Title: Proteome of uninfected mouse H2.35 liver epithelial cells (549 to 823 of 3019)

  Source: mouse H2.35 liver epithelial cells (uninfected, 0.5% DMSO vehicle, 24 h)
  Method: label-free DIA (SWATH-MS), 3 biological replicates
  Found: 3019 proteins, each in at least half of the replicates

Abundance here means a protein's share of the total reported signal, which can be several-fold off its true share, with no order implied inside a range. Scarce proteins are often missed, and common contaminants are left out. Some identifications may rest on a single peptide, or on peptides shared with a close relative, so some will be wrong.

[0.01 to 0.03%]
  Acaca Acetyl-CoA carboxylase 1
  Aco1 Cytoplasmic aconitate hydratase
  Acot13 Acyl-coenzyme A thioesterase 13
  Actbl2 Beta-actin-like protein 2
  Adk Adenosine kinase
  Ahsa1 Activator of 90 kDa heat shock protein ATPase homolog 1
  Aip AH receptor-interacting protein
  Akr1b1 Aldo-keto reductase family 1 member B1
  Ap2a1 AP-2 complex subunit alpha-1
  Ap2a2 AP-2 complex subunit alpha-2
  Apip Methylthioribulose-1-phosphate dehydratase
  Arf5 ADP-ribosylation factor 5
  Arfgap2 ADP-ribosylation factor GTPase-activating protein 2
  Arpc2 Actin-related protein 2/3 complex subunit 2
  Arpin Arpin
  Ass1 Argininosuccinate synthase
  Atp5f1e ATP synthase F(1) complex subunit epsilon, mitochondrial
  Atp5mf ATP synthase F(0) complex subunit f, mitochondrial
  Atp6v1c1 V-type proton ATPase subunit C 1
  Atxn10 Ataxin-10
  Bag2 BAG family molecular chaperone regulator 2
  Bag3 BAG family molecular chaperone regulator 3
  Bid BH3-interacting domain death agonist
  Blvra Biliverdin reductase A
  Bola1 BolA-like protein 1
  Bop1 Ribosome biogenesis protein BOP1
  C1qbp Complement component 1 Q subcomponent-binding protein, mitochondrial
  Cacybp Calcyclin-binding protein
  Capns1 Calpain small subunit 1
  Capzb F-actin-capping protein subunit beta
  Cat Catalase
  Ccar1 Cell division cycle and apoptosis regulator protein 1
  Ccar2 Cell cycle and apoptosis regulator protein 2
  Ccdc124 Coiled-coil domain-containing protein 124
  Cdc5l Cell division cycle 5-like protein
  Cfdp1 Craniofacial development protein 1
  Cfl2 Cofilin-2
  Chmp1a Charged multivesicular body protein 1a
  Chmp4b Charged multivesicular body protein 4b
  Cltb Clathrin light chain B
  Cnbp CCHC-type zinc finger nucleic acid binding protein
  Copg1 Coatomer subunit gamma-1
  Cops3 COP9 signalosome complex subunit 3
  Cops4 COP9 signalosome complex subunit 4
  Crkl Crk-like protein
  Csrp1 Cysteine and glycine-rich protein 1
  Ctsb Cathepsin B
  Ctsz Cathepsin Z
  Cyc1 Cytochrome c1, heme protein, mitochondrial
  Dbt Lipoamide acyltransferase component of branched-chain alpha-keto acid dehydrogenase complex, mitochondrial
  Ddb1 DNA damage-binding protein 1
  Degs1 Sphingolipid delta(4)-desaturase DES1
  Dek Protein DEK
  Dnajc9 DnaJ homolog subfamily C member 9
  Dnmt1 DNA (cytosine-5)-methyltransferase 1
  Dpp3 Dipeptidyl peptidase 3
  Drg1 Developmentally-regulated GTP-binding protein 1
  Drg2 Developmentally-regulated GTP-binding protein 2
  Dync1li1 Cytoplasmic dynein 1 light intermediate chain 1
  Eea1 Early endosome antigen 1
  Eif2ak2 Interferon-induced, double-stranded RNA-activated protein kinase
  Eif6 Eukaryotic translation initiation factor 6
  Eps8l2 Epidermal growth factor receptor kinase substrate 8-like protein 2
  Erp29 Endoplasmic reticulum resident protein 29
  Erp44 Endoplasmic reticulum resident protein 44
  Esyt1 Extended synaptotagmin-1
  Fam162a Protein FAM162A
  Fam50a Protein FAM50A
  Farsb Phenylalanine--tRNA ligase beta subunit
  Fdxr NADPH:adrenodoxin oxidoreductase, mitochondrial
  Fen1 Flap endonuclease 1
  Gdi1 Rab GDP dissociation inhibitor alpha
  Gnai3 Guanine nucleotide-binding protein G(i) subunit alpha-3
  Gns N-acetylglucosamine-6-sulfatase
  Grwd1 Glutamate-rich WD repeat-containing protein 1
  Gsdmd Gasdermin-D
  Gsto1 Glutathione S-transferase omega-1
  H2-K1 H-2 class I histocompatibility antigen, K-D alpha chain
  Hars1 Histidine--tRNA ligase, cytoplasmic
  Hdgfl2 Hepatoma-derived growth factor-related protein 2
  Hexb Beta-hexosaminidase subunit beta
  Hnrnph2 Heterogeneous nuclear ribonucleoprotein H2
  Hnrnpll Heterogeneous nuclear ribonucleoprotein L-like
  Hnrnpul1 Heterogeneous nuclear ribonucleoprotein U-like protein 1
  Hsd17b4 Peroxisomal multifunctional enzyme type 2
  Hspa4 Heat shock 70 kDa protein 4
  Hyou1 Hypoxia up-regulated protein 1
  Iars2 Isoleucine--tRNA ligase, mitochondrial
  Idh3g Isocitrate dehydrogenase [NAD] subunit gamma 1, mitochondrial
  Ipo4 Importin-4
  Ipo7 Importin-7
  Ist1 IST1 homolog
  Itpa Inosine triphosphate pyrophosphatase
  Jpt1 Jupiter microtubule associated homolog 1
  Lactb2 Endoribonuclease LACTB2
  Larp7 La-related protein 7
  Lbr Delta(14)-sterol reductase LBR
  Leo1 RNA polymerase-associated protein LEO1
  Lima1 LIM domain and actin-binding protein 1
  Lman1 Protein ERGIC-53
  Lman2 Vesicular integral-membrane protein VIP36
  Lsm3 U6 snRNA-associated Sm-like protein LSm3
  Lsm6 U6 snRNA-associated Sm-like protein LSm6
  Lss Lanosterol synthase
  Lypla2 Acyl-protein thioesterase 2
  M6pr Cation-dependent mannose-6-phosphate receptor
  Mad2l1 Mitotic spindle assembly checkpoint protein MAD2A
  Map1b Microtubule-associated protein 1B
  Marcksl1 MARCKS-related protein
  Mat2b Methionine adenosyltransferase 2 subunit beta
  Mfge8 Lactadherin
  Micos10 MICOS complex subunit Mic10
  Mki67 Proliferation marker protein Ki-67
  Myadm Myeloid-associated differentiation marker
  Nampt Nicotinamide phosphoribosyltransferase
  Napa Alpha-soluble NSF attachment protein
  Nat10 RNA cytidine acetyltransferase
  Ncapg Non-SMC condensin I complex, subunit G
  Ncaph Condensin complex subunit 2
  Ncstn Nicastrin
  Ndrg1 Protein NDRG1
  Ndufa10 NADH dehydrogenase [ubiquinone] 1 alpha subcomplex subunit 10, mitochondrial
  Ndufa13 NADH dehydrogenase [ubiquinone] 1 alpha subcomplex subunit 13
  Ndufa2 NADH dehydrogenase [ubiquinone] 1 alpha subcomplex subunit 2
  Ndufa7 NADH dehydrogenase [ubiquinone] 1 alpha subcomplex subunit 7
  Ndufa8 NADH dehydrogenase [ubiquinone] 1 alpha subcomplex subunit 8
  Ndufb9 NADH dehydrogenase [ubiquinone] 1 beta subcomplex subunit 9
  Ndufs3 NADH dehydrogenase [ubiquinone] iron-sulfur protein 3, mitochondrial
  Ndufv2 NADH dehydrogenase [ubiquinone] flavoprotein 2, mitochondrial
  Nomo1 BOS complex subunit NOMO1
  Npc2 NPC intracellular cholesterol transporter 2
  Nploc4 Nuclear protein localization protein 4 homolog
  Npm3 Nucleoplasmin-3
  Nudt21 Cleavage and polyadenylation specificity factor subunit 5
  Nup133 Nuclear pore complex protein Nup133
  Oga Protein O-GlcNAcase
  Ogt UDP-N-acetylglucosamine--peptide N-acetylglucosaminyltransferase 110 kDa subunit
  Parp1 Poly [ADP-ribose] polymerase
  Parp4 Protein mono-ADP-ribosyltransferase PARP4
  Pcm1 Pericentriolar material 1 protein
  Pepd Xaa-Pro dipeptidase
  Pfdn2 Prefoldin subunit 2
  Pgrmc2 Membrane-associated progesterone receptor component 2
  Phf5a PHD finger-like domain-containing protein 5A
  Pmm2 Phosphomannomutase 2
  Pmpcb Mitochondrial-processing peptidase subunit beta
  Pola1 DNA polymerase alpha catalytic subunit
  Ppp1r7 Protein phosphatase 1 regulatory subunit 7
  Prdx4 Peroxiredoxin-4
  Prpf3 U4/U6 small nuclear ribonucleoprotein Prp3
  Prpf31 U4/U6 small nuclear ribonucleoprotein Prp31
  Psma2 Proteasome subunit alpha type-2
  Psma4 Proteasome subunit alpha type-4
  Psmb5 Proteasome subunit beta type-5
  Psmc5 26S proteasome regulatory subunit 8
  Psmd6 26S proteasome non-ATPase regulatory subunit 6
  Psmd9 26S proteasome non-ATPase regulatory subunit 9
  Ptpn11 Tyrosine-protein phosphatase non-receptor type 11
  Ptrh2 Peptidyl-tRNA hydrolase 2, mitochondrial
  Purb Transcriptional regulator protein Pur-beta
  Pym1 Partner of Y14 and mago
  Rab10 Ras-related protein Rab-10
  Rab14 Ras-related protein Rab-14
  Rab2a Ras-related protein Rab-2A
  Ranbp2 E3 SUMO-protein ligase RanBP2
  Rap1b Ras-related protein Rap-1b
  Rfc2 Replication factor C subunit 2
  Rfc3 Replication factor C subunit 3
  Rfc5 Replication factor C subunit 5
  Ripor1 Rho family-interacting cell polarization regulator 1
  Rpa3 Replication protein A 14 kDa subunit
  Rpap3 RNA polymerase II-associated protein 3
  Rps24 Small ribosomal subunit protein eS24
  Rrp12 RRP12-like protein
  Samm50 Sorting and assembly machinery component 50 homolog
  Sart3 Spliceosome associated factor 3, U4/U6 recycling protein
  Sbf1 Myotubularin-related protein 5
  Scrib Protein scribble homolog
  Sec13 Protein SEC13 homolog
  Sec31a Protein transport protein Sec31A
  Sec61a1 Protein transport protein Sec61 subunit alpha isoform 1
  Sec62 Translocation protein SEC62
  Sephs1 Selenide, water dikinase 1
  Serpinh1 Serpin H1
  Skp1 S-phase kinase-associated protein 1
  Slc25a1 Tricarboxylate transport protein, mitochondrial
  Slc25a11 Mitochondrial 2-oxoglutarate/malate carrier protein
  Slc25a12 Electrogenic aspartate/glutamate antiporter SLC25A12, mitochondrial
  Slc25a13 Electrogenic aspartate/glutamate antiporter SLC25A13, mitochondrial
  Slk STE20-like serine/threonine-protein kinase
  Smarce1 SWI/SNF-related matrix-associated actin-dependent regulator of chromatin subfamily E member 1
  Smchd1 Structural maintenance of chromosomes flexible hinge domain-containing protein 1
  Smu1 WD40 repeat-containing protein SMU1
  Snrnp40 U5 small nuclear ribonucleoprotein 40 kDa protein
  Sord Sorbitol dehydrogenase
  Stt3a Dolichyl-diphosphooligosaccharide--protein glycosyltransferase subunit STT3A
  Suclg2 Succinate--CoA ligase [GDP-forming] subunit beta, mitochondrial
  Sugt1 Protein SGT1 homolog
  Sumo1 Small ubiquitin-related modifier 1
  Sun2 SUN domain-containing protein 2
  Supt5h Transcription elongation factor SPT5
  Surf4 Surfeit locus protein 4
  Tbcb Tubulin-folding cofactor B
  Tbcd Tubulin-specific chaperone D
  Tcerg1 Transcription elongation regulator 1
  Them6 Protein THEM6
  Timm44 Mitochondrial import inner membrane translocase subunit TIM44
  Tma7 Translation machinery-associated protein 7
  Tmem43 Transmembrane protein 43
  Tmod3 Tropomodulin-3
  Tomm34 Mitochondrial import receptor subunit TOM34
  Tomm40 Mitochondrial import receptor subunit TOM40 homolog
  Tsn Translin
  Tspan8 Tetraspanin-8
  Tst Thiosulfate sulfurtransferase
  Tuba1c Tubulin alpha-1C chain
  Txndc12 Thioredoxin domain-containing protein 12
  Txndc17 Thioredoxin domain-containing protein 17
  Uba2 SUMO-activating enzyme subunit 2
  Ube2z Ubiquitin-conjugating enzyme E2 Z
  Ubl4a Ubiquitin-like protein 4A
  Ubqln1 Ubiquilin-1
  Ubqln2 Ubiquilin-2
  Ufd1 Ubiquitin recognition factor in ER-associated degradation protein 1
  Uggt1 UDP-glucose:glycoprotein glucosyltransferase 1
  Ugp2 UTP--glucose-1-phosphate uridylyltransferase
  Usp39 Ubiquitin carboxyl-terminal hydrolase 39
  Vasp Vasodilator-stimulated phosphoprotein
  Vps26a Vacuolar protein sorting-associated protein 26A
  Vps4b Vacuolar protein sorting-associated protein 4B
  Wars1 Tryptophan--tRNA ligase, cytoplasmic
  Wbp11 WW domain-binding protein 11
  Xdh Xanthine dehydrogenase/oxidase
  Xpo1 Exportin-1
  Xpo5 Exportin-5
  Xrcc1 DNA repair protein XRCC1
  Xrcc5 X-ray repair cross-complementing protein 5
  Ybx1 Y-box-binding protein 1
  Ybx3 Y-box-binding protein 3
  Yme1l1 ATP-dependent zinc metalloprotease YME1L1

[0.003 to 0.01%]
  Ahcyl1 S-adenosylhomocysteine hydrolase-like protein 1
  Atp6v1e1 V-type proton ATPase subunit E 1
  Bud31 Protein BUD31 homolog
  Cavin2 Caveolae-associated protein 2
  Clpp ATP-dependent Clp protease proteolytic subunit, mitochondrial
  Cth Cystathionine gamma-lyase
  Decr1 2,4-dienoyl-CoA reductase [(3E)-enoyl-CoA-producing], mitochondrial
  Dkc1 H/ACA ribonucleoprotein complex subunit DKC1
  Dnajb11 DnaJ homolog subfamily B member 11
  Dnajb4 DnaJ homolog subfamily B member 4
  Dtymk Thymidylate kinase
  Elob Elongin-B
  Eno3 Beta-enolase
  Ifi35 Interferon-induced 35 kDa protein homolog
  Lin7c Protein lin-7 homolog C
  Luc7l2 Putative RNA-binding protein Luc7-like 2
  Mcu Calcium uniporter protein, mitochondrial
  Me2 NAD-dependent malic enzyme, mitochondrial
  Mogs Mannosyl-oligosaccharide glucosidase
  Mrpl46 Large ribosomal subunit protein mL46
  Mthfd2 Bifunctional methylenetetrahydrofolate dehydrogenase/cyclohydrolase, mitochondrial
  Naa50 N-alpha-acetyltransferase 50
  Ogfr Opioid growth factor receptor
  Orc1 Origin recognition complex subunit 1
  Pafah1b1 Platelet-activating factor acetylhydrolase IB subunit beta
  Pawr PRKC apoptosis WT1 regulator protein
  Psph Phosphoserine phosphatase
  Rbbp9 Serine hydrolase RBBP9
  Rbm14 RNA-binding protein 14
  Sart1 U4/U6.U5 tri-snRNP-associated protein 1
  Sec22b Vesicle-trafficking protein SEC22b
  Tyms Thymidylate synthase
  Uqcr10 Cytochrome b-c1 complex subunit 9
  Zc3h15 Zinc finger CCCH domain-containing protein 15
  Zcchc8 Zinc finger CCHC domain-containing protein 8